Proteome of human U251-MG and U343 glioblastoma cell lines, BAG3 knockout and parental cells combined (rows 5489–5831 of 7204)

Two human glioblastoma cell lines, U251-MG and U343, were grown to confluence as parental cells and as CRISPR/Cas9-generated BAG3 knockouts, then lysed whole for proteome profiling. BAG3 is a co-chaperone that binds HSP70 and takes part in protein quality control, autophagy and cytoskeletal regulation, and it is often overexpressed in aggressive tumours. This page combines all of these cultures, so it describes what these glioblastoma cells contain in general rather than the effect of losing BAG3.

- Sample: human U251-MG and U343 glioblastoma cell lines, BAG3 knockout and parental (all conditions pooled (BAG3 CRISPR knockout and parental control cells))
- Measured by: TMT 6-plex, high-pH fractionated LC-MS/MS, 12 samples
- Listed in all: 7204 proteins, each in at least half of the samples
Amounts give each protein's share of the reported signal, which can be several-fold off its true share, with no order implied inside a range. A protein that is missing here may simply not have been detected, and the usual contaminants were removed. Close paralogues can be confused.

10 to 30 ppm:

| gene | name |
| --- | --- |
| ABT1 | Activator of basal transcription 1 |
| ABTB2 | Ankyrin repeat and BTB/POZ domain-containing protein 2 |
| ACD | Adrenocortical dysplasia protein homolog |
| ACOT8 | Acyl-coenzyme A thioesterase 8 |
| ACTR6 | Actin-related protein 6 |
| ADGRG1 | Adhesion G-protein coupled receptor G1 |
| ADGRL2 | Adhesion G protein-coupled receptor L2 |
| AEBP2 | Zinc finger protein AEBP2 |
| AFTPH | Aftiphilin |
| AHDC1 | Transcription factor Gibbin |
| ALKBH7 | Alpha-ketoglutarate-dependent dioxygenase alkB homolog 7, mitochondrial |
| AMBRA1 | Activating molecule in BECN1-regulated autophagy protein 1 |
| ANKRD12 | Ankyrin repeat domain-containing protein 12 |
| ANKRD54 | Ankyrin repeat domain-containing protein 54 |
| ANTXR1 | Anthrax toxin receptor 1 |
| AP4M1 | AP-4 complex subunit mu-1 |
| AP5Z1 | AP-5 complex subunit zeta-1 |
| APBA1 | Amyloid-beta A4 precursor protein-binding family A member 1 |
| APH1A | Gamma-secretase subunit APH-1A |
| ARFRP1 | ADP-ribosylation factor-related protein 1 |
| ARHGAP11A | Rho GTPase-activating protein 11A |
| ARID5B | AT-rich interactive domain-containing protein 5B |
| ARL14EP | ARL14 effector protein |
| ARRB1 | Beta-arrestin-1 |
| ARSA | Arylsulfatase A |
| ASF1B | Histone chaperone ASF1B |
| ATG2B | Autophagy-related protein 2 homolog B |
| B3GALT6 | Beta-1,3-galactosyltransferase 6 |
| B4GALT5 | Beta-1,4-galactosyltransferase 5 |
| B4GAT1 | Beta-1,4-glucuronyltransferase 1 |
| BAD | Bcl2-associated agonist of cell death |
| BCL9 | B-cell CLL/lymphoma 9 protein |
| BCR | Breakpoint cluster region protein |
| BEND3 | BEN domain-containing protein 3 |
| BEND5 | BEN domain-containing protein 5 |
| BLTP3A | Bridge-like lipid transfer protein family member 3A |
| BRPF1 | Peregrin |
| BTBD2 | BTB/POZ domain-containing protein 2 |
| C15orf40 | UPF0235 protein C15orf40 |
| C6orf89 | Bombesin receptor-activated protein C6orf89 |
| CACUL1 | CDK2-associated and cullin domain-containing protein 1 |
| CAMKK2 | Calcium/calmodulin-dependent protein kinase kinase 2 |
| CARD10 | Caspase recruitment domain-containing protein 10 |
| CCNL2 | Cyclin-L2 |
| CDR2 | Cerebellar degeneration-related protein 2 |
| CENPQ | Centromere protein Q |
| CEP112 | Centrosomal protein of 112 kDa |
| CEP85 | Centrosomal protein of 85 kDa |
| CES2 | Cocaine esterase |
| CFAP54 | Cilia- and flagella-associated protein 54 |
| CHCHD6 | MICOS complex subunit MIC25 |
| CHST12 | Carbohydrate sulfotransferase 12 |
| CHST2 | Carbohydrate sulfotransferase 2 |
| CHTF8 | Chromosome transmission fidelity protein 8 homolog |
| CKS1B | Cyclin-dependent kinases regulatory subunit 1 |
| CLK4 | Dual specificity protein kinase CLK4 |
| CNTLN | Centlein |
| COMMD5 | COMM domain-containing protein 5 |
| COQ8A | Atypical kinase COQ8A, mitochondrial |
| COX18 | Cytochrome c oxidase assembly protein COX18, mitochondrial |
| CPTP | Ceramide-1-phosphate transfer protein |
| CWF19L2 | CWF19-like protein 2 |
| CXXC1 | CXXC-type zinc finger protein 1 |
| CYP20A1 | Cytochrome P450 20A1 |
| DCP1B | mRNA-decapping enzyme 1B |
| DENND1A | DENN domain-containing protein 1A |
| DENND6A | Protein DENND6A |
| DESI1 | Desumoylating isopeptidase 1 |
| DESI2 | Deubiquitinase DESI2 |
| DHRS1 | Dehydrogenase/reductase SDR family member 1 |
| DIP2A | Disco-interacting protein 2 homolog A |
| DIP2C | Disco-interacting protein 2 homolog C |
| DIPK1A | Divergent protein kinase domain 1A |
| DMAC1 | Distal membrane-arm assembly complex protein 1 |
| DNAJC25 | DnaJ homolog subfamily C member 25 |
| DNTTIP1 | Deoxynucleotidyltransferase terminal-interacting protein 1 |
| DOCK11 | Dedicator of cytokinesis protein 11 |
| DPM3 | Dolichol-phosphate mannosyltransferase subunit 3 |
| DVL1/DVL1P1 | Segment polarity protein dishevelled homolog DVL-1 |
| E2F4 | Transcription factor E2F4 |
| ELP5 | Elongator complex protein 5 |
| ENGASE | Cytosolic endo-beta-N-acetylglucosaminidase |
| EPB41L3 | Band 4.1-like protein 3 |
| EPHA4 | Ephrin type-A receptor 4 |
| EYA3 | Protein phosphatase EYA3 |
| FAIM | Fas apoptotic inhibitory molecule 1 |
| FAM124A | Protein FAM124A |
| FAM177A1 | Protein FAM177A1 |
| FANCB | Fanconi anemia group B protein |
| FBXO21 | F-box only protein 21 |
| FBXO28 | F-box only protein 28 |
| FCF1 | rRNA-processing protein FCF1 homolog |
| FCHO2 | F-BAR domain only protein 2 |
| FER1L6 | Fer-1-like protein 6 |
| FOSL2 | Fos-related antigen 2 |
| FPGT | Fucose-1-phosphate guanylyltransferase |
| FRMD4A | FERM domain-containing protein 4A |
| FSIP2 | Fibrous sheath-interacting protein 2 |
| GALNT11 | Polypeptide N-acetylgalactosaminyltransferase 11 |
| GAS6 | Growth arrest-specific protein 6 |
| GCAT | 2-amino-3-ketobutyrate coenzyme A ligase, mitochondrial |
| GDE1 | Glycerophosphodiester phosphodiesterase 1 |
| GDPGP1 | GDP-D-glucose phosphorylase 1 |
| GEM | GTP-binding protein GEM |
| GEMIN8 | Gem-associated protein 8 |
| GGPS1 | Geranylgeranyl pyrophosphate synthase |
| GIMAP2 | GTPase IMAP family member 2 |
| GNG10 | Guanine nucleotide-binding protein G(I)/G(S)/G(O) subunit gamma-10 |
| GON4L | GON-4-like protein |
| GORASP1 | Golgi reassembly-stacking protein 1 |
| GPCPD1 | Glycerophosphocholine phosphodiesterase GPCPD1 |
| GPSM1 | G-protein-signaling modulator 1 |
| GRK6/GRK5 | G protein-coupled receptor kinase 6 |
| GSTCD | Glutathione S-transferase C-terminal domain-containing protein |
| GULP1 | PTB domain-containing engulfment adapter protein 1 |
| HABP4 | Intracellular hyaluronan-binding protein 4 |
| HDHD2 | Haloacid dehalogenase-like hydrolase domain-containing protein 2 |
| HERPUD1 | Homocysteine-responsive endoplasmic reticulum-resident ubiquitin-like domain member 1 protein |
| HIRA | Protein HIRA |
| HMGA1 | High mobility group protein HMG-I/HMG-Y |
| HMGXB4 | HMG domain-containing protein 4 |
| HNMT | Histamine N-methyltransferase |
| HOMER1 | Homer protein homolog 1 |
| HOMER2 | Homer protein homolog 2 |
| HSBP1 | Heat shock factor-binding protein 1 |
| ID1 | DNA-binding protein inhibitor ID-1 |
| IL1RAP | Interleukin-1 receptor accessory protein |
| ILRUN | Protein ILRUN |
| IRF2 | Interferon regulatory factor 2 |
| ITGA4 | Integrin alpha-4 |
| KDM4B | Lysine-specific demethylase 4B |
| KHK | Ketohexokinase |
| KSR1 | Kinase suppressor of Ras 1 |
| LARP6 | La-related protein 6 |
| LDLRAP1 | Low density lipoprotein receptor adapter protein 1 |
| LENG1 | Leukocyte receptor cluster member 1 |
| LMTK2 | Serine/threonine-protein kinase LMTK2 |
| LPGAT1 | Acyl-CoA:lysophosphatidylglycerol acyltransferase 1 |
| LRRN1 | Leucine-rich repeat neuronal protein 1 |
| LYN | Tyrosine-protein kinase Lyn |
| M6PR | Cation-dependent mannose-6-phosphate receptor |
| MAFG | Transcription factor MafG |
| MAPK12 | Mitogen-activated protein kinase 12 |
| MAPT | Microtubule-associated protein tau |
| MBD1 | Methyl-CpG-binding domain protein 1 |
| MCM10 | Protein MCM10 homolog |
| MED22 | Mediator of RNA polymerase II transcription subunit 22 |
| MED30 | Mediator of RNA polymerase II transcription subunit 30 |
| MELK | Maternal embryonic leucine zipper kinase |
| MFSD6 | Major facilitator superfamily domain-containing protein 6 |
| MIB1 | E3 ubiquitin-protein ligase MIB1 |
| MLLT11 | Protein AF1q |
| MMAA | Methylmalonic aciduria type A protein, mitochondrial |
| MMACHC | Cyanocobalamin reductase / alkylcobalamin dealkylase |
| MON1B | Vacuolar fusion protein MON1 homolog B |
| MRPL42 | Large ribosomal subunit protein mL42 |
| MRPL54 | Large ribosomal subunit protein mL54 |
| MRS2 | Magnesium transporter MRS2 homolog, mitochondrial |
| MT-ATP6 | ATP synthase F(0) complex subunit a |
| MT-ND2 | NADH-ubiquinone oxidoreductase chain 2 |
| MTFMT | Methionyl-tRNA formyltransferase, mitochondrial |
| MTURN | Maturin |
| MXRA7 | Matrix-remodeling-associated protein 7 |
| MYLK | Myosin light chain kinase, smooth muscle |
| N4BP2 | NEDD4-binding protein 2 |
| NAB2 | NGFI-A-binding protein 2 |
| NACC1 | Nucleus accumbens-associated protein 1 |
| NAF1 | H/ACA ribonucleoprotein complex non-core subunit NAF1 |
| NBDY | Negative regulator of P-body association |
| NCKAP5L | Nck-associated protein 5-like |
| NDOR1 | NADPH-dependent diflavin oxidoreductase 1 |
| NGRN | Neugrin |
| NR1H2/NR1H3 | Oxysterols receptor LXR-beta |
| NR2C2 | Nuclear receptor subfamily 2 group C member 2 |
| NR2F2 | COUP transcription factor 2 |
| NRG1 | Pro-neuregulin-1, membrane-bound isoform |
| NTAQ1 | Protein N-terminal glutamine amidohydrolase |
| NUFIP1 | FMR1-interacting protein NUFIP1 |
| OFD1 | Centriole and centriolar satellite protein OFD1 |
| OGFRL1 | Opioid growth factor receptor-like protein 1 |
| ORAI1 | Calcium release-activated calcium channel protein 1 |
| P3H4 | Endoplasmic reticulum protein SC65 |
| PALMD | Palmdelphin |
| PAN2 | PAN2-PAN3 deadenylation complex catalytic subunit PAN2 |
| PAPOLG | Poly(A) polymerase gamma |
| PARP12 | Protein mono-ADP-ribosyltransferase PARP12 |
| PDCD2L | Programmed cell death protein 2-like |
| PDE6D | Retinal rod rhodopsin-sensitive cGMP 3',5'-cyclic phosphodiesterase subunit delta |
| PDF | Peptide deformylase, mitochondrial |
| PDP2 | [Pyruvate dehydrogenase [acetyl-transferring]]-phosphatase 2, mitochondrial |
| PHF1 | PHD finger protein 1 |
| PHF20L1 | PHD finger protein 20-like protein 1 |
| PHRF1 | PHD and RING finger domain-containing protein 1 |
| PI4K2B | Phosphatidylinositol 4-kinase type 2-beta |
| PIAS1 | E3 SUMO-protein ligase PIAS1 |
| PIKFYVE | 1-phosphatidylinositol 3-phosphate 5-kinase |
| PIMREG | Protein PIMREG |
| PKMYT1 | Membrane-associated tyrosine- and threonine-specific cdc2-inhibitory kinase |
| PLSCR1 | Phospholipid scramblase 1 |
| PLXNA3 | Plexin-A3 |
| PMM1 | Phosphomannomutase 1 |
| POLR1D | DNA-directed RNA polymerases I and III subunit RPAC2 |
| POP7 | Ribonuclease P protein subunit p20 |
| PPP4R3B | Serine/threonine-protein phosphatase 4 regulatory subunit 3B |
| PRICKLE2 | Prickle-like protein 2 |
| PRKG1 | cGMP-dependent protein kinase 1 |
| PRR12 | Proline-rich protein 12 |
| PRSS12 | Neurotrypsin |
| PTDSS2 | Phosphatidylserine synthase 2 |
| PTGR3 | Prostaglandin reductase 3 |
| PTN | Pleiotrophin |
| PTRH1 | Peptidyl-tRNA hydrolase |
| PYURF | Protein preY, mitochondrial |
| RAB3IP | Rab-3A-interacting protein |
| RAB4B | Ras-related protein Rab-4B |
| RAB6B | Ras-related protein Rab-6B |
| RABIF | Guanine nucleotide exchange factor MSS4 |
| RALGAPA2 | Ral GTPase-activating protein subunit alpha-2 |
| RAPGEF1 | Rap guanine nucleotide exchange factor 1 |
| RASA2 | Ras GTPase-activating protein 2 |
| RASA3 | Ras GTPase-activating protein 3 |
| RBM15B | Putative RNA-binding protein 15B |
| RCAN1 | Calcipressin-1 |
| RERE | Arginine-glutamic acid dipeptide repeats protein |
| REST | RE1-silencing transcription factor |
| RGS10 | Regulator of G-protein signaling 10 |
| RHOB | Rho-related GTP-binding protein RhoB |
| RNF121/RNF175 | E3 ubiquitin ligase RNF121 |
| RNF5 | E3 ubiquitin-protein ligase RNF5 |
| RNPC3 | RNA-binding region-containing protein 3 |
| RP9 | Retinitis pigmentosa 9 protein |
| RPP25L | Ribonuclease P protein subunit p25-like protein |
| RREB1 | Ras-responsive element-binding protein 1 |
| RSL24D1 | Probable ribosome biogenesis protein RLP24 |
| RWDD4 | RWD domain-containing protein 4 |
| S100B | Protein S100-B |
| SASS6 | Spindle assembly abnormal protein 6 homolog |
| SCAMP2 | Secretory carrier-associated membrane protein 2 |
| SCAP | Sterol regulatory element-binding protein cleavage-activating protein |
| SCARB1 | Scavenger receptor class B member 1 |
| SCARF2 | Scavenger receptor class F member 2 |
| SDCCAG8 | Serologically defined colon cancer antigen 8 |
| SEMA3A | Semaphorin-3A |
| SENP2 | Sentrin-specific protease 2 |
| SERAC1 | Protein SERAC1 |
| SERINC1 | Serine incorporator 1 |
| SETMAR | Histone-lysine N-methyltransferase SETMAR |
| SGO1 | Shugoshin 1 |
| SH3BP5L | SH3 domain-binding protein 5-like |
| SH3D19 | SH3 domain-containing protein 19 |
| SIK2 | Serine/threonine-protein kinase SIK2 |
| SLC1A3 | Excitatory amino acid transporter 1 |
| SLC27A3 | Long-chain fatty acid transport protein 3 |
| SLC39A10 | Zinc transporter ZIP10 |
| SLC67A1 | Solute carrier family 67 member A1 |
| SLC6A6 | Sodium- and chloride-dependent taurine transporter |
| SLC7A6OS | Probable RNA polymerase II nuclear localization protein SLC7A6OS |
| SMIM8 | Small integral membrane protein 8 |
| SMYD4 | Protein-lysine N-methyltransferase SMYD4 |
| SNX19 | Sorting nexin-19 |
| SNX24 | Sorting nexin-24 |
| SOBP | Sine oculis-binding protein homolog |
| STK11IP | Serine/threonine-protein kinase 11-interacting protein |
| STK26 | Serine/threonine-protein kinase 26 |
| STK33 | Serine/threonine-protein kinase 33 |
| STX18 | Syntaxin-18 |
| SUPT4H1 | Transcription elongation factor SPT4 |
| SYT11 | Synaptotagmin-11 |
| TAF5L | TAF5-like RNA polymerase II p300/CBP-associated factor-associated factor 65 kDa subunit 5L |
| TAF9B | Transcription initiation factor TFIID subunit 9B |
| TARBP2 | RISC-loading complex subunit TARBP2 |
| TBP/TBPL2 | TATA-box-binding protein |
| TDP2 | Tyrosyl-DNA phosphodiesterase 2 |
| TFE3 | Transcription factor E3 |
| TGS1 | Trimethylguanosine synthase |
| TIAM1 | Rho guanine nucleotide exchange factor TIAM1 |
| TICRR | Treslin |
| TIMM17A | Mitochondrial import inner membrane translocase subunit Tim17-A |
| TLE3 | Transducin-like enhancer protein 3 |
| TLK1 | Serine/threonine-protein kinase tousled-like 1 |
| TMED3 | Transmembrane emp24 domain-containing protein 3 |
| TMED5 | Transmembrane emp24 domain-containing protein 5 |
| TMEM115 | Transmembrane protein 115 |
| TMEM167A | Protein kish-A |
| TMEM167B | Protein kish-B |
| TMEM19 | Transmembrane protein 19 |
| TMEM237 | Transmembrane protein 237 |
| TMEM41A | Transmembrane protein 41A |
| TNIP1 | TNFAIP3-interacting protein 1 |
| TOM1 | Target of Myb1 membrane trafficking protein |
| TOR1B | Torsin-1B |
| TRAPPC9 | Trafficking protein particle complex subunit 9 |
| TRMT61B | tRNA (adenine(58)-N(1))-methyltransferase, mitochondrial |
| TRMU | Mitochondrial tRNA-specific 2-thiouridylase 1 |
| TRPM7 | Transient receptor potential cation channel subfamily M member 7 |
| TSEN54 | tRNA-splicing endonuclease subunit Sen54 |
| TSPAN4 | Tetraspanin-4 |
| TTC38 | Tetratricopeptide repeat protein 38 |
| TTC5 | Tetratricopeptide repeat protein 5 |
| TTC7A | Tetratricopeptide repeat protein 7A |
| TTF1 | Transcription termination factor 1 |
| TTPAL | Alpha-tocopherol transfer protein-like |
| TUT7 | Terminal uridylyltransferase 7 |
| TWSG1 | Twisted gastrulation protein homolog 1 |
| TXNIP | Thioredoxin-interacting protein |
| UBAP1 | Ubiquitin-associated protein 1 |
| UBE2A | Ubiquitin-conjugating enzyme E2 A |
| UGCG | Ceramide glucosyltransferase |
| UNC119 | Protein unc-119 homolog A |
| UQCC3 | Ubiquinol-cytochrome-c reductase complex assembly factor 3 |
| UQCC6 | Ubiquinol-cytochrome c reductase complex assembly factor 6 |
| URM1 | Ubiquitin-related modifier 1 |
| USF2 | Upstream stimulatory factor 2 |
| USP28 | Ubiquitin carboxyl-terminal hydrolase 28 |
| VAMP3 | Vesicle-associated membrane protein 3 |
| VPS13D | Intermembrane lipid transfer protein VPS13D |
| VTI1A | Vesicle transport through interaction with t-SNAREs homolog 1A |
| VWA5A | von Willebrand factor A domain-containing protein 5A |
| WDR89 | WD repeat-containing protein 89 |
| WDTC1 | WD and tetratricopeptide repeats protein 1 |
| WIPI1 | WD repeat domain phosphoinositide-interacting protein 1 |
| WRAP73 | WD repeat-containing protein WRAP73 |
| WWC2 | Protein WWC2 |
| ZBTB2 | Zinc finger and BTB domain-containing protein 2 |
| ZBTB7A | Zinc finger and BTB domain-containing protein 7A |
| ZDHHC17 | Palmitoyltransferase ZDHHC17 |
| ZDHHC5 | Palmitoyltransferase ZDHHC5 |
| ZFC3H1 | Zinc finger C3H1 domain-containing protein |
| ZFP36L1 | mRNA decay activator protein ZFP36L1 |
| ZFYVE19 | Abscission/NoCut checkpoint regulator |
| ZGPAT | Zinc finger CCCH-type with G patch domain-containing protein |
| ZGRF1 | 5'-3' DNA helicase ZGRF1 |
| ZHX3 | Zinc fingers and homeoboxes protein 3 |
| ZKSCAN1 | Zinc finger protein with KRAB and SCAN domains 1 |
| ZMIZ1 | Zinc finger MIZ domain-containing protein 1 |
| ZNF428 | Zinc finger protein 428 |
| ZNF516 | Zinc finger protein 516 |
| ZNF552/ZNF814 | Zinc finger protein 552 |
| ZNF644 | Zinc finger protein 644 |
| ZNF655 | Zinc finger protein 655 |
| ZNF706 | Zinc finger protein 706 |
| ZNF827 | Zinc finger protein 827 |
| ZNHIT2 | Zinc finger HIT domain-containing protein 2 |